== Schizosaccharomyces pombe brc1 BRCT-containing protein 1 ==

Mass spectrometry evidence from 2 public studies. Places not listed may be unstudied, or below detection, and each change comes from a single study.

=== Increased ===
• phosphate-free medium for 12 h vs before starvation — Schizosaccharomyces pombe whole-cell lysates — 1.5×
• phosphate-free medium for 24 h vs before starvation — Schizosaccharomyces pombe whole-cell lysates — 1.5×

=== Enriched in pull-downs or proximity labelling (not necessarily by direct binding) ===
• GFP-CENP-A (Cnp1) pull-down vs untagged control — anti-GFP pull-downs of MNase-solubilized chromatin from fission yeast cells — quantified only in GFP-CENP-A bait (n=4)